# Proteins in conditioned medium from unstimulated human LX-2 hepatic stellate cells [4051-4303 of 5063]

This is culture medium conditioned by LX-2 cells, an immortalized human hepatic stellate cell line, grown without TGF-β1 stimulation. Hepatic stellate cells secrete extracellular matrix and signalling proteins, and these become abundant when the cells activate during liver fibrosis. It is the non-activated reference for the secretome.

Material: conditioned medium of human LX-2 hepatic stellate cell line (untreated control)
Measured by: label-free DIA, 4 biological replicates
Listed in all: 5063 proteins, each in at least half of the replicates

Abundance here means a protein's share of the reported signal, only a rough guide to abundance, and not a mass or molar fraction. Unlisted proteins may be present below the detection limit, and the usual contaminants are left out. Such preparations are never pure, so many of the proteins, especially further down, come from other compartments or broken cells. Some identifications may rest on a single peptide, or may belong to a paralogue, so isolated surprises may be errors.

| Rank | Gene | Protein id | Name | Share (ppm) | Annotated in |
| --- | --- | --- | --- | --- | --- |
| 4051 | SLC25A6 | P12236 | ADP/ATP translocase 3 | 8 | mitochondrion and membrane |
| 4052 | SNX4 | O95219 | Sorting nexin-4 | 8 | early endosome membrane |
| 4053 | PPP1R21 | Q6ZMI0 | Protein phosphatase 1 regulatory subunit 21 | 8 | early endosome |
| 4054 | MYO5A | Q9Y4I1 | Unconventional myosin-Va | 8 |  |
| 4055 | PAK4 | O96013 | Serine/threonine-protein kinase PAK 4 | 7.9 | cytoplasm |
| 4056 | STT3B | Q8TCJ2 | Dolichyl-diphosphooligosaccharide--protein glycosyltransferase subunit STT3B | 7.9 | endoplasmic reticulum |
| 4057 | ASCC1 | Q8N9N2 | Activating signal cointegrator 1 complex subunit 1 | 7.9 | nucleus |
| 4058 | MRPS23 | Q9Y3D9 | Small ribosomal subunit protein mS23 | 7.9 | mitochondrion |
| 4059 | RILPL2 | Q969X0 | RILP-like protein 2 | 7.9 | cytoplasm and cytosol |
| 4060 | NME7 | Q9Y5B8 | Nucleoside diphosphate kinase homolog 7 | 7.9 | cytoplasm and cytoskeleton |
| 4061 | SYNJ1 | O43426 | Synaptojanin-1 | 7.9 | cytoplasm and perinuclear region |
| 4062 | BBS5 | Q8N3I7 | BBSome complex member BBS5 | 7.9 | cell projection and cilium membrane |
| 4063 | MTHFD1L | Q6UB35 | Monofunctional C1-tetrahydrofolate synthase, mitochondrial | 7.9 | mitochondrion |
| 4064 | MCAT | Q8IVS2 | Malonyl-CoA-acyl carrier protein transacylase, mitochondrial | 7.9 | mitochondrion |
| 4065 | TOR4A | Q9NXH8 | Torsin-4A | 7.9 | membrane |
| 4066 | STK10 | O94804 | Serine/threonine-protein kinase 10 | 7.9 | cell membrane |
| 4067 | NUP88 | Q99567 | Nuclear pore complex protein Nup88 | 7.9 | nucleus and nuclear pore complex |
| 4068 | IFIT1 | P09914 | Antiviral innate immune response effector IFIT1 | 7.9 | cytoplasm |
| 4069 | TMEM165 | Q9HC07 | Putative divalent cation/proton antiporter TMEM165 | 7.9 | Golgi |
| 4070 | ARHGAP36 | Q6ZRI8 | Rho GTPase-activating protein 36 | 7.9 |  |
| 4071 | KIFC1 | Q9BW19 | Kinesin-like protein KIFC1 | 7.9 | nucleus and cytoplasm |
| 4072 | CORO1A | P31146 | Coronin-1A | 7.8 | cytoplasm and cytoskeleton |
| 4073 | NIPSNAP2 | O75323 | Protein NipSnap homolog 2 | 7.8 | mitochondrion |
| 4074 | FAM83D | Q9H4H8 | Protein FAM83D | 7.8 | cytoplasm and cytoskeleton |
| 4075 | NTM | Q9P121 | Neurotrimin | 7.8 | cell membrane |
| 4076 | MED4 | Q9NPJ6 | Mediator of RNA polymerase II transcription subunit 4 | 7.8 | nucleus |
| 4077 | MOGS | Q13724 | Mannosyl-oligosaccharide glucosidase | 7.8 | endoplasmic reticulum |
| 4078 | CEP131 | Q9UPN4 | Centrosomal protein of 131 kDa | 7.8 | cytoplasm and cytoskeleton |
| 4079 | XIAP | P98170 | E3 ubiquitin-protein ligase XIAP | 7.8 | cytoplasm and nucleus |
| 4080 | CHD1 | O14646 | Chromodomain-helicase-DNA-binding protein 1 | 7.8 | nucleus and cytoplasm |
| 4081 | UQCRC2 | P22695 | Cytochrome b-c1 complex subunit 2, mitochondrial | 7.8 | mitochondrion |
| 4082 | IREB2 | P48200 | Iron-responsive element-binding protein 2 | 7.8 | cytoplasm |
| 4083 | PHACTR2 | O75167 | Phosphatase and actin regulator 2 | 7.8 | membrane |
| 4084 | TBC1D1 | Q86TI0 | TBC1 domain family member 1 | 7.8 | nucleus |
| 4085 | CILP2 | Q8IUL8 | Cartilage intermediate layer protein 2 | 7.8 | secreted and extracellular space |
| 4086 | HACD3 | Q9P035 | Very-long-chain (3R)-3-hydroxyacyl-CoA dehydratase 3 | 7.8 | endoplasmic reticulum |
| 4087 | ITGB5 | P18084 | Integrin beta-5 | 7.8 | cell membrane |
| 4088 | UAP1L1 | Q3KQV9 | UDP-N-acetylhexosamine pyrophosphorylase-like protein 1 | 7.8 |  |
| 4089 | BAG1 | Q99933 | BAG family molecular chaperone regulator 1 | 7.8 | nucleus and cytoplasm |
| 4090 | NXN | Q6DKJ4 | Nucleoredoxin | 7.7 | cytoplasm and cytosol |
| 4091 | COMMD7 | Q86VX2 | COMM domain-containing protein 7 | 7.7 | cytoplasmic vesicle |
| 4092 | UTP20 | O75691 | Small subunit processome component 20 homolog | 7.7 | nucleus and nucleolus |
| 4093 | FXR2 | P51116 | RNA-binding protein FXR2 | 7.7 | cytoplasm and cytoplasmic ribonucleoprotein granule |
| 4094 | ATAD3A | Q9NVI7 | ATPase family AAA domain-containing protein 3A | 7.7 | mitochondrion |
| 4095 | SCAMP1 | O15126 | Secretory carrier-associated membrane protein 1 | 7.7 | Golgi and recycling endosome membrane |
| 4096 | LEMD3 | Q9Y2U8 | Inner nuclear membrane protein Man1 | 7.7 | nucleus |
| 4097 | ANKRD30A | Q9BXX3 | Ankyrin repeat domain-containing protein 30A | 7.7 |  |
| 4098 | SLBP | Q14493 | Histone RNA hairpin-binding protein | 7.7 | cytoplasm and nucleus |
| 4099 | NUF2 | Q9BZD4 | Kinetochore protein Nuf2 | 7.7 | nucleus and chromosome |
| 4100 | TFIP11 | Q9UBB9 | Tuftelin-interacting protein 11 | 7.7 | cytoplasm and nucleus |
| 4101 | RAB4A | P20338 | Ras-related protein Rab-4A | 7.7 | membrane and cytoplasm |
| 4102 | CAAP1 | Q9H8G2 | Caspase activity and apoptosis inhibitor 1 | 7.7 |  |
| 4103 | UIMC1 | Q96RL1 | BRCA1-A complex subunit RAP80 | 7.7 | nucleus |
| 4104 | MED14 | O60244 | Mediator of RNA polymerase II transcription subunit 14 | 7.7 | nucleus |
| 4105 | UQCC1 | Q9NVA1 | Ubiquinol-cytochrome c reductase complex assembly factor 1 | 7.7 | mitochondrion and cytoplasmic vesicle |
| 4106 | GSDME | O60443 | Gasdermin-E | 7.7 | cell membrane and cytoplasm |
| 4107 | ACOX1 | Q15067 | Peroxisomal acyl-coenzyme A oxidase 1 | 7.6 | peroxisome |
| 4108 | ADAM23 | O75077 | Disintegrin and metalloproteinase domain-containing protein 23 | 7.6 | cell membrane and secreted |
| 4109 | STX18 | Q9P2W9 | Syntaxin-18 | 7.6 | endoplasmic reticulum and Golgi |
| 4110 | ADAMTS13 | Q76LX8 | A disintegrin and metalloproteinase with thrombospondin motifs 13 | 7.6 | secreted |
| 4111 | ACBD6 | Q9BR61 | Acyl-CoA-binding domain-containing protein 6 | 7.6 | cytoplasm and nucleus |
| 4112 | MINK1 | Q8N4C8 | Misshapen-like kinase 1 | 7.6 | cytoplasm and postsynaptic density |
| 4113 | DDX54 | Q8TDD1 | ATP-dependent RNA helicase DDX54 | 7.6 | nucleus and nucleolus |
| 4114 | CENPH | Q9H3R5 | Centromere protein H | 7.6 | nucleus and chromosome |
| 4115 | STOML2 | Q9UJZ1 | Stomatin-like protein 2, mitochondrial | 7.6 | cell membrane and mitochondrion |
| 4116 | MICAL2 | O94851 | [F-actin]-monooxygenase MICAL2 | 7.6 | nucleus and cytoplasm |
| 4117 | RNASEH2B | Q5TBB1 | Ribonuclease H2 subunit B | 7.6 | nucleus |
| 4118 | RNF31 | Q96EP0 | E3 ubiquitin-protein ligase RNF31 | 7.6 | cytoplasm |
| 4119 | PANX1 | Q96RD7 | Pannexin-1 | 7.6 | cell membrane and endoplasmic reticulum |
| 4120 | ZNF618 | Q5T7W0 | Zinc finger protein 618 | 7.6 | nucleus and chromosome |
| 4121 | THG1L | Q9NWX6 | Probable tRNA(His) guanylyltransferase | 7.5 | cytoplasm and mitochondrion |
| 4122 | CPNE8 | Q86YQ8 | Copine-8 | 7.5 |  |
| 4123 | FHIP2A | Q5W0V3 | FHF complex subunit HOOK interacting protein 2A | 7.5 |  |
| 4124 | PTPRE | P23469 | Receptor-type tyrosine-protein phosphatase epsilon | 7.5 | cell membrane and cytoplasm |
| 4125 | GMDS | O60547 | GDP-mannose 4,6 dehydratase | 7.5 |  |
| 4126 | TBK1 | Q9UHD2 | Serine/threonine-protein kinase TBK1 | 7.5 | cytoplasm |
| 4127 | HSF1 | Q00613 | Heat shock factor protein 1 | 7.5 | nucleus and cytoplasm |
| 4128 | AFAP1L2 | Q8N4X5 | Actin filament-associated protein 1-like 2 | 7.5 | cytoplasm |
| 4129 | WDR4 | P57081 | tRNA (guanine-N(7)-)-methyltransferase non-catalytic subunit WDR4 | 7.5 | nucleus and chromosome |
| 4130 | TOMM22 | Q9NS69 | Mitochondrial import receptor subunit TOM22 homolog | 7.5 | mitochondrion |
| 4131 | CAPG | P40121 | Macrophage-capping protein | 7.5 | nucleus and cytoplasm |
| 4132 | ZFAND5 | O76080 | AN1-type zinc finger protein 5 | 7.5 | cytoplasm |
| 4133 | POLD4 | Q9HCU8 | DNA polymerase delta subunit 4 | 7.5 | nucleus |
| 4134 | DARS2 | Q6PI48 | Aspartate--tRNA ligase, mitochondrial | 7.5 | mitochondrion |
| 4135 | STX2 | P32856 | Syntaxin-2 | 7.5 | membrane |
| 4136 | RAD1 | O60671 | Cell cycle checkpoint protein RAD1 | 7.5 | nucleus |
| 4137 | ARAP1 | Q96P48 | Arf-GAP with Rho-GAP domain, ANK repeat and PH domain-containing protein 1 | 7.5 | cytoplasm and Golgi |
| 4138 | KAT7 | O95251 | Histone acetyltransferase KAT7 | 7.4 | nucleus and chromosome |
| 4139 | CNOT4 | O95628 | CCR4-NOT transcription complex subunit 4 | 7.4 | cytoplasm and nucleus |
| 4140 | ARL15 | Q9NXU5 | ADP-ribosylation factor-like protein 15 | 7.4 |  |
| 4141 | USP25 | Q9UHP3 | Ubiquitin carboxyl-terminal hydrolase 25 | 7.4 | cytoplasm and nucleus |
| 4142 | MGLL | Q99685 | Monoglyceride lipase | 7.4 | cytoplasm and cytosol |
| 4143 | NFIC | P08651 | Nuclear factor 1 C-type | 7.4 | nucleus |
| 4144 | MYD88 | Q99836 | Myeloid differentiation primary response protein MyD88 | 7.4 | cytoplasm and nucleus |
| 4145 | HGH1 | Q9BTY7 | Protein HGH1 homolog | 7.4 |  |
| 4146 | MRTFB | Q9ULH7 | Myocardin-related transcription factor B | 7.4 | nucleus |
| 4147 | WIPI1 | Q5MNZ9 | WD repeat domain phosphoinositide-interacting protein 1 | 7.4 | Golgi and endosome |
| 4148 | ZZEF1 | O43149 | Zinc finger ZZ-type and EF-hand domain-containing protein 1 | 7.4 |  |
| 4149 | TNFAIP3 | P21580 | Tumor necrosis factor alpha-induced protein 3 | 7.4 | cytoplasm and nucleus |
| 4150 | SLITRK5 | O94991 | SLIT and NTRK-like protein 5 | 7.4 | membrane |
| 4151 | TMA16 | Q96EY4 | Translation machinery-associated protein 16 | 7.3 | nucleus |
| 4152 | CCNC | P24863 | Cyclin-C | 7.3 | nucleus |
| 4153 | HUS1 | O60921 | Checkpoint protein HUS1 | 7.3 | nucleus and cytoplasm |
| 4154 | SPCS2 | Q15005 | Signal peptidase complex subunit 2 | 7.3 | endoplasmic reticulum |
| 4155 | CAPN7 | Q9Y6W3 | Calpain-7 | 7.3 | nucleus |
| 4156 | STAT6 | P42226 | Signal transducer and activator of transcription 6 | 7.3 | cytoplasm and nucleus |
| 4157 | OBSCN | Q5VST9 | Obscurin | 7.3 | cytoplasm and myofibril |
| 4158 | RFX1 | P22670 | MHC class II regulatory factor RFX1 | 7.3 | nucleus |
| 4159 | CLPP | Q16740 | ATP-dependent Clp protease proteolytic subunit, mitochondrial | 7.3 | mitochondrion |
| 4160 | CAMSAP2 | Q08AD1 | Calmodulin-regulated spectrin-associated protein 2 | 7.3 | cytoplasm and cytoskeleton |
| 4161 | YY1 | P25490 | Transcriptional repressor protein YY1 | 7.3 | nucleus |
| 4162 | CDK12 | Q9NYV4 | Cyclin-dependent kinase 12 | 7.2 | nucleus |
| 4163 | VPS11 | Q9H270 | Vacuolar protein sorting-associated protein 11 homolog | 7.2 | endosome and late endosome membrane |
| 4164 | CCDC88A | Q3V6T2 | Girdin | 7.2 | cell membrane and cytoplasm |
| 4165 | SPTB | P11277 | Spectrin beta chain, erythrocytic | 7.2 | cytoplasm and cytoskeleton |
| 4166 | COL9A1 | P20849 | Collagen alpha-1(IX) chain | 7.2 | secreted and extracellular space |
| 4167 | BCAS3 | Q9H6U6 | BCAS3 microtubule associated cell migration factor | 7.2 | nucleus and cytoplasm |
| 4168 | TAPT1 | Q6NXT6 | Transmembrane anterior posterior transformation protein 1 homolog | 7.2 | cytoplasm and cytoskeleton |
| 4169 | CYB5R4 | Q7L1T6 | Cytochrome b5 reductase 4 | 7.2 | endoplasmic reticulum |
| 4170 | OXR1 | Q8N573 | Oxidation resistance protein 1 | 7.2 | mitochondrion |
| 4171 | BORCS7 | Q96B45 | BLOC-1-related complex subunit 7 | 7.2 | lysosome |
| 4172 | DNAJB2 | P25686 | DnaJ homolog subfamily B member 2 | 7.1 | cytoplasm and nucleus |
| 4173 | CLPTM1L | Q96KA5 | Lipid scramblase CLPTM1L | 7.1 | endoplasmic reticulum |
| 4174 | PARG | Q86W56 | Poly(ADP-ribose) glycohydrolase | 7.1 | nucleus and cytoplasm |
| 4175 | MKRN2 | Q9H000 | E3 ubiquitin-protein ligase makorin-2 | 7.1 | cytoplasm and nucleus |
| 4176 | CEP55 | Q53EZ4 | Centrosomal protein of 55 kDa | 7.1 | cytoplasm and cytoskeleton |
| 4177 | DPYD | Q12882 | Dihydropyrimidine dehydrogenase [NADP(+)] | 7 | cytoplasm |
| 4178 | PC | P11498 | Pyruvate carboxylase, mitochondrial | 7 | mitochondrion |
| 4179 | C11orf1 | E9PS93 | Isoform of Q9H5F2, UPF0686 protein C11orf1 | 7 |  |
| 4180 | EVI5L | Q96CN4 | EVI5-like protein | 7 |  |
| 4181 | KIF3B | O15066 | Kinesin-like protein KIF3B | 7 | cytoplasm and cytoskeleton |
| 4182 | TRRAP | Q9Y4A5 | Transformation/transcription domain-associated protein | 7 | nucleus |
| 4183 | ARHGEF11 | O15085 | Rho guanine nucleotide exchange factor 11 | 7 | cytoplasm and membrane |
| 4184 | VPS50 | Q96JG6 | Syndetin | 7 | recycling endosome and membrane |
| 4185 | MAK16 | Q9BXY0 | Protein MAK16 homolog | 7 | nucleus and nucleolus |
| 4186 | NMT2 | O60551 | Glycylpeptide N-tetradecanoyltransferase 2 | 7 | cytoplasm and membrane |
| 4187 | ERCC1 | P07992 | DNA excision repair protein ERCC-1 | 7 | nucleus and cytoplasm |
| 4188 | GID4 | Q8IVV7 | Glucose-induced degradation protein 4 homolog | 7 |  |
| 4189 | PCDH9 | Q9HC56 | Protocadherin-9 | 7 | cell membrane |
| 4190 | RRP12 | Q5JTH9 | RRP12-like protein | 7 | nucleus and nucleolus |
| 4191 | B3GNT9 | Q6UX72 | UDP-GlcNAc:betaGal beta-1,3-N-acetylglucosaminyltransferase 9 | 7 | Golgi |
| 4192 | ZMYND8 | Q9ULU4 | MYND-type zinc finger-containing chromatin reader ZMYND8 | 6.9 | nucleus and chromosome |
| 4193 | AASS | Q9UDR5 | Alpha-aminoadipic semialdehyde synthase, mitochondrial | 6.9 | mitochondrion |
| 4194 | Mgu | P10746 | Uroporphyrinogen-III synthase | 6.9 | cytoplasm and cytosol |
| 4195 | MED17 | Q9NVC6 | Mediator of RNA polymerase II transcription subunit 17 | 6.9 | nucleus |
| 4196 | PBX1 | P40424 | Pre-B-cell leukemia transcription factor 1 | 6.9 | nucleus |
| 4197 | UEVLD | Q8IX04 | Ubiquitin-conjugating enzyme E2 variant 3 | 6.9 |  |
| 4198 | BUB1B | O60566 | Mitotic checkpoint serine/threonine-protein kinase BUB1 beta | 6.9 | cytoplasm and nucleus |
| 4199 | ACE | P12821 | Angiotensin-converting enzyme | 6.9 | cell membrane and cytoplasm |
| 4200 | PDLIM3 | Q53GG5 | PDZ and LIM domain protein 3 | 6.9 | cytoplasm and myofibril |
| 4201 | HSD17B12 | Q53GQ0 | Very-long-chain 3-oxoacyl-CoA reductase | 6.9 | endoplasmic reticulum |
| 4202 | ACTN4 | K7EJH8 | Isoform of O43707, Alpha-actinin-4 | 6.9 |  |
| 4203 | EOGT | Q5NDL2 | EGF domain-specific O-linked N-acetylglucosamine transferase | 6.9 | endoplasmic reticulum |
| 4204 | POLB | P06746 | DNA polymerase beta | 6.9 | nucleus and cytoplasm |
| 4205 | ZC3HAV1L | Q96H79 | Zinc finger CCCH-type antiviral protein 1-like | 6.9 |  |
| 4206 | PKIG | Q9Y2B9 | cAMP-dependent protein kinase inhibitor gamma | 6.9 |  |
| 4207 | ADAMTS4 | O75173 | A disintegrin and metalloproteinase with thrombospondin motifs 4 | 6.9 | secreted and extracellular space |
| 4208 | CHEK1 | O14757 | Serine/threonine-protein kinase Chk1 | 6.8 | nucleus and chromosome |
| 4209 | EML1 | O00423 | Echinoderm microtubule-associated protein-like 1 | 6.8 | cytoplasm and perinuclear region |
| 4210 | DDR2 | Q16832 | Discoidin domain-containing receptor 2 | 6.8 | cell membrane |
| 4211 | RANBP6 | O60518 | Ran-binding protein 6 | 6.8 | cytoplasm and nucleus |
| 4212 | CHCHD3 | Q9NX63 | MICOS complex subunit MIC19 | 6.8 | mitochondrion and cytoplasm |
| 4213 | RFK | Q969G6 | Riboflavin kinase | 6.8 | cytoplasm |
| 4214 | TAF7 | Q15545 | Transcription initiation factor TFIID subunit 7 | 6.8 | nucleus |
| 4215 | PIP4K2C | Q8TBX8 | Phosphatidylinositol 5-phosphate 4-kinase type-2 gamma | 6.8 | endoplasmic reticulum and cytoplasm |
| 4216 | NCAPD3 | P42695 | Condensin-2 complex subunit D3 | 6.8 | nucleus |
| 4217 | TSR1 | Q2NL82 | Pre-rRNA-processing protein TSR1 homolog | 6.8 | nucleus and nucleolus |
| 4218 | ZFYVE16 | Q7Z3T8 | Zinc finger FYVE domain-containing protein 16 | 6.8 | cytoplasm and early endosome membrane |
| 4219 | TEX2 | Q8IWB9 | Testis-expressed protein 2 | 6.8 | endoplasmic reticulum and nucleus |
| 4220 | YARS2 | Q9Y2Z4 | Tyrosine--tRNA ligase, mitochondrial | 6.7 | mitochondrion |
| 4221 | KIAA0319L | Q8IZA0 | Dyslexia-associated protein KIAA0319-like protein | 6.7 | cytoplasmic granule membrane and Golgi |
| 4222 | PI4KB | Q9UBF8 | Phosphatidylinositol 4-kinase beta | 6.7 | endomembrane system and mitochondrion |
| 4223 | PPP1R9B | Q96SB3 | Neurabin-2 | 6.7 | cytoplasm and cytoskeleton |
| 4224 | LY96 | Q9Y6Y9 | Lymphocyte antigen 96 | 6.7 | secreted and extracellular space |
| 4225 | SPOCK3 | Q9BQ16 | Testican-3 | 6.7 | secreted and extracellular space |
| 4226 | DXO | O77932 | Decapping and exoribonuclease protein | 6.7 | nucleus |
| 4227 | AKT2 | P31751 | RAC-beta serine/threonine-protein kinase | 6.7 | cytoplasm and nucleus |
| 4228 | ABCC4 | O15439 | ATP-binding cassette sub-family C member 4 | 6.7 | basolateral cell membrane and apical cell membrane |
| 4229 | NAGPA | Q9UK23 | N-acetylglucosamine-1-phosphodiester alpha-N-acetylglucosaminidase | 6.7 | Golgi |
| 4230 | EPB41L5 | Q9HCM4 | Band 4.1-like protein 5 | 6.7 | cytoplasm and cell junction |
| 4231 | C19orf25 | Q9UFG5 | UPF0449 protein C19orf25 | 6.7 |  |
| 4232 | MID1 | O15344 | E3 ubiquitin-protein ligase Midline-1 | 6.6 | cytoplasm and cytoskeleton |
| 4233 | SCN9A | Q15858 | Sodium channel protein type 9 subunit alpha | 6.6 | cell membrane and cell projection |
| 4234 | SLC4A2 | P04920 | Anion exchange protein 2 | 6.6 | apical cell membrane and basolateral cell membrane |
| 4235 | RUNX2 | Q13950 | Runt-related transcription factor 2 | 6.6 | nucleus and cytoplasm |
| 4236 | SUMF1 | Q8NBK3 | Formylglycine-generating enzyme | 6.6 | endoplasmic reticulum |
| 4237 | RETREG2 | Q8NC44 | Reticulophagy regulator 2 | 6.6 | endoplasmic reticulum |
| 4238 | AKAP8 | O43823 | A-kinase anchor protein 8 | 6.6 | nucleus and nucleolus |
| 4239 | FAM171A1 | Q5VUB5 | Protein FAM171A1 | 6.6 | cell membrane |
| 4240 | KIFAP3 | Q92845 | Kinesin-associated protein 3 | 6.6 |  |
| 4241 | D2HGDH | Q8N465 | D-2-hydroxyglutarate dehydrogenase, mitochondrial | 6.6 | mitochondrion |
| 4242 | DYRK1A/DYRK1B | Q13627 | Dual specificity tyrosine-phosphorylation-regulated kinase 1A | 6.6 | nucleus |
| 4243 | SNCA | P37840 | Alpha-synuclein | 6.6 | cytoplasm and membrane |
| 4244 | MAEA | Q7L5Y9 | E3 ubiquitin-protein transferase MAEA | 6.6 | cytoplasm and nucleus |
| 4245 | HDAC7 | Q8WUI4 | Histone deacetylase 7 | 6.5 | nucleus and cytoplasm |
| 4246 | RAB9A | P51151 | Ras-related protein Rab-9A | 6.5 | cell membrane and endoplasmic reticulum |
| 4247 | NME3 | Q13232 | Nucleoside diphosphate kinase 3 | 6.5 | mitochondrion and cytoplasm |
| 4248 | MAPRE2 | Q15555 | Microtubule-associated protein RP/EB family member 2 | 6.5 | cytoplasm and cytoskeleton |
| 4249 | ATPAF1 | Q5TC12 | ATP synthase mitochondrial F1 complex assembly factor 1 | 6.5 | mitochondrion |
| 4250 | SPAST | Q9UBP0 | Spastin | 6.5 | membrane and endoplasmic reticulum |
| 4251 | CAMK4 | Q16566 | Calcium/calmodulin-dependent protein kinase type IV | 6.5 | cytoplasm and nucleus |
| 4252 | PLA1A | Q53H76 | Phospholipase A1 member A | 6.5 | secreted |
| 4253 | ACP7 | Q6ZNF0 | Acid phosphatase type 7 | 6.5 | secreted |
| 4254 | FBXO38 | Q6PIJ6 | F-box only protein 38 | 6.4 | cytoplasm and cytosol |
| 4255 | MEGF6 | O75095 | Multiple epidermal growth factor-like domains protein 6 | 6.4 | secreted |
| 4256 | POP4 | O95707 | Ribonuclease P protein subunit p29 | 6.4 | nucleus and nucleolus |
| 4257 | LTN1 | O94822 | E3 ubiquitin-protein ligase listerin | 6.4 | cytoplasm and cytosol |
| 4258 | PBRM1 | Q86U86 | Protein polybromo-1 | 6.4 | nucleus |
| 4259 | FAM169A | Q9Y6X4 | Soluble lamin-associated protein of 75 kDa | 6.4 | nucleus |
| 4260 | PHF6 | Q8IWS0 | PHD finger protein 6 | 6.4 | nucleus and nucleolus |
| 4261 | HTATIP2 | Q9BUP3 | Protein HTATIP2 | 6.4 | cytoplasm |
| 4262 | AKTIP | Q9H8T0 | AKT-interacting protein | 6.4 | cytoplasm and cell membrane |
| 4263 | OXSM | Q9NWU1 | 3-oxoacyl-[acyl-carrier-protein] synthase, mitochondrial | 6.4 | mitochondrion |
| 4264 | PNISR | Q8TF01 | Arginine/serine-rich protein PNISR | 6.4 | nucleus |
| 4265 | WDR54 | Q9H977 | WD repeat-containing protein 54 | 6.3 | vesicle and cytoplasm |
| 4266 | FAM120B | Q96EK7 | Constitutive coactivator of peroxisome proliferator-activated receptor gamma | 6.3 | nucleus |
| 4267 | RAD51AP1 | Q96B01 | RAD51-associated protein 1 | 6.3 | chromosome and nucleus |
| 4268 | CDH5 | P33151 | Cadherin-5 | 6.3 | cell junction and adherens junction |
| 4269 | CLDND1 | Q9NY35 | Claudin domain-containing protein 1 | 6.3 | cell junction and tight junction |
| 4270 | TUBGCP4 | Q9UGJ1 | Gamma-tubulin complex component 4 | 6.3 | cytoplasm and cytoskeleton |
| 4271 | RAB31 | Q13636 | Ras-related protein Rab-31 | 6.3 | Golgi and early endosome |
| 4272 | HDAC6 | Q9UBN7 | Protein deacetylase HDAC6 | 6.3 | cytoplasm and cytoskeleton |
| 4273 | POLR3G | O15318 | DNA-directed RNA polymerase III subunit RPC7 | 6.3 | nucleus and cytoplasm |
| 4274 | UBASH3B | Q8TF42 | Ubiquitin-associated and SH3 domain-containing protein B | 6.3 | cytoplasm and nucleus |
| 4275 | CENPK | Q9BS16 | Centromere protein K | 6.3 | nucleus and chromosome |
| 4276 | RBM23 | Q86U06 | Probable RNA-binding protein 23 | 6.3 | nucleus |
| 4277 | AGFG2 | O95081 | Arf-GAP domain and FG repeat-containing protein 2 | 6.3 |  |
| 4278 | RBPMS | Q93062 | RNA-binding protein with multiple splicing | 6.3 | nucleus and cytoplasm |
| 4279 | ANKRD28 | O15084 | Serine/threonine-protein phosphatase 6 regulatory ankyrin repeat subunit A | 6.3 | nucleus and nucleoplasm |
| 4280 | ZC3H14 | Q6PJT7 | Zinc finger CCCH domain-containing protein 14 | 6.2 | nucleus and cytoplasm |
| 4281 | CALCOCO2 | Q13137 | Calcium-binding and coiled-coil domain-containing protein 2 | 6.2 | cytoplasm and perinuclear region |
| 4282 | CIP2A | Q8TCG1 | Protein CIP2A | 6.2 | cytoplasm and chromosome |
| 4283 | MAP3K7 | O43318 | Mitogen-activated protein kinase kinase kinase 7 | 6.2 | cytoplasm and cell membrane |
| 4284 | GPRC5B | Q9NZH0 | G-protein coupled receptor family C group 5 member B | 6.2 | cell membrane and cytoplasmic vesicle membrane |
| 4285 | COX4I1 | P13073 | Cytochrome c oxidase subunit 4 isoform 1, mitochondrial | 6.2 | mitochondrion |
| 4286 | PRUNE1 | Q86TP1 | Exopolyphosphatase PRUNE1 | 6.2 | cytoplasm and nucleus |
| 4287 | NUDT16L1 | Q9BRJ7 | Tudor-interacting repair regulator protein | 6.2 | nucleus |
| 4288 | FDXR | P22570 | NADPH:adrenodoxin oxidoreductase, mitochondrial | 6.2 | mitochondrion |
| 4289 | DPF2 | Q92785 | Zinc finger protein ubi-d4 | 6.2 | nucleus and cytoplasm |
| 4290 | MMACHC | Q9Y4U1 | Cyanocobalamin reductase / alkylcobalamin dealkylase | 6.2 | cytoplasm and cytosol |
| 4291 | FAP | Q12884 | Prolyl endopeptidase FAP | 6.2 | cell surface and cell membrane |
| 4292 | CUSTOS | Q96C57 | Protein CUSTOS | 6.2 | nucleus |
| 4293 | GAK | O14976 | Cyclin-G-associated kinase | 6.2 | cytoplasm and perinuclear region |
| 4294 | CYP51A1 | Q16850 | Lanosterol 14-alpha demethylase | 6.2 | endoplasmic reticulum and microsome membrane |
| 4295 | STK39 | Q9UEW8 | STE20/SPS1-related proline-alanine-rich protein kinase | 6.2 | cytoplasm and nucleus |
| 4296 | CRBN | Q96SW2 | Protein cereblon | 6.2 | cytoplasm and nucleus |
| 4297 | HTRA2 | O43464 | Serine protease HTRA2, mitochondrial | 6.2 | mitochondrion and endoplasmic reticulum |
| 4298 | B3GALT6 | Q96L58 | Beta-1,3-galactosyltransferase 6 | 6.1 | Golgi |
| 4299 | CENPM | Q9NSP4 | Centromere protein M | 6.1 | nucleus and cytoplasm |
| 4300 | VIPAS39 | Q9H9C1 | Spermatogenesis-defective protein 39 homolog | 6.1 | cytoplasm and cytoplasmic vesicle |
| 4301 | GPRASP3 | Q6PI77 | G protein-coupled receptor associated sorting protein 3 | 6.1 | cytoplasm and nucleus |
| 4302 | CSNK1D | P48730 | Casein kinase I isoform delta | 6.1 | cytoplasm and nucleus |
| 4303 | FAM234A | Q9H0X4 | Protein FAM234A | 6.1 | membrane |